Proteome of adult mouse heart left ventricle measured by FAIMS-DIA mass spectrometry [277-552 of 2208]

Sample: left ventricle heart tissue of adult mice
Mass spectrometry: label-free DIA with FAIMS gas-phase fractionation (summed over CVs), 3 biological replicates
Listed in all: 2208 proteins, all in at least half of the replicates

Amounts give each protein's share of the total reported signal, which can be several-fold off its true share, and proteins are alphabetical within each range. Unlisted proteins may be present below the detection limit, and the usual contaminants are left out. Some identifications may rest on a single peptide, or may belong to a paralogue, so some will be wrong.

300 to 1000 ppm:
Acadsb
Acss1
Adh5
Ak3
Aldh5a1
Atad1
Bcat2
Bckdhb
Bsg
Cat
Cavin2
Cbr4
Cct5
Cct7
Cfl2
Chchd3
Ckb
Clybl
Col6a1
Comt
Coro1c
Cox5a
Cse1l
Ctnna1
Ctsd
Ddt
Dhrs4
Dmd
Dnaja3
Dsp
Dync1h1
Ehd2
Ehd4
Endog
Esd
Fah
Gcdh
Gfm1
Glud1
Gstm2
Hk2
Hnrnpu
Hsd17b8
Hsdl2
Hspb7
Hspg2
Isoc2a
Jup
Kpnb1
Lama2
Lamb1
Lap3
Mfn1
Micos13
Mlycd
Mmut
Mrpl12
Mtfp1
Mtx2
Ndufa2
Ndufb11
Ndufc2
Ndufs6
Nudt7
Oat
Obscn
P4hb
Pcca
Pgm5
Pmpca
Ppa2
Ppp2r1a
Prdx1
Prdx4
Prkar1a
Psmc3
Psmc6
Psmd11
Ptgr3
Pzp
Rack1
Rmdn1
Rpl31
Rpl7
Rpl7a
Ryr3
S1pr1
Selenbp1
Serpinh1
Sh3bgr
Sptan1
Sptbn1
Tg
Timm50
Ugp2
Wdr1

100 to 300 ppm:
Abcd3
Abhd11
Acox1
Actr1a
Adck1
Adss1
Agpat3
Ahsa1
Ahsg
Akr7a2
Art3
Atad3a
Atp5mk
Auh
Bckdha
Bcl2l13
Bgn
Bphl
C1qbp
Ca2
Calr
Cand1
Cand2
Capn2
Cct2
Cct3
Cct6a
Cd81
Ces1c
Ces1d
Clic4
Col6a2
Coq6
Cox6c
Dcn
Dhrs7c
Dnajc11
Dnm1l
Dnpep
Dpysl2
Dstn
Eef1a1
Ehd1
Eif3a
Eif3l
Eno2
Ethe1
Fam210a
Fbp2
Fga
Fgb
Fth1
Gc
Gdi2
Gmpr
Gnai2
Gpd1
Grhpr
Grpel1
Gss
Gsta4
Gstm1
Gstm7
Gys1
Hccs
Hdhd2
Hmgcl
Hnrnpa3
Hsd17b4
Hsp90b1
Iars2
Idh1
Itga7
Itgb1
Jph2
Klhl41
Kng1
Lamb2
Limch1
Lpl
Lum
Maip1
Maob
Matr3
Mgll
Mpi
Mrpl39
Mrps5
Msn
mt-Nd2
Mtap
Mtco1
Mvp
Myh11
Myh8
Myl6
Mylk3
Nap1l1
Ndufb8
Nebl
Nit2
Nme2
Npepps
Opa1
Oxnad1
Parva
Parvb
Pcbp1
Pcbp2
Pdhx
Pdia3
Pdia6
Pdk1
Pfkl
Pgd
Plin3
Plin4
Popdc2
Prdx6
Prkar2a
Psma2
Psmd1
Ptges2
Rab10
Rab7a
Rars1
Rpl11
Rpl12
Rpl27a
Rpl30
Rpl4
Rpl5
Rpl6
Rpl9
Rplp0
Rps17
Rps2
Rps3
Rps3a
Rps4x
Rps8
Rpsa
Rsu1
Rtn2
Sars1
Sdr39u1
Serpina1c
Sgca
Sgcd
Slc16a1
Slc25a31
Slc25a42
Slmap
Snta1
Sod1
Sorbs1
Sqor
Srsf3
Ssbp1
Suclg2
Taco1
Timm44
Tln1
Tmem126a
Tmem143
Tmem14c
Tmem38a
Tmem65
Tom1
Uqcrb
Uqcrh
Usp5
Vapa
Vps26a
Vps35
Wars1
Xdh
Ywhae
Ywhag
Ywhaz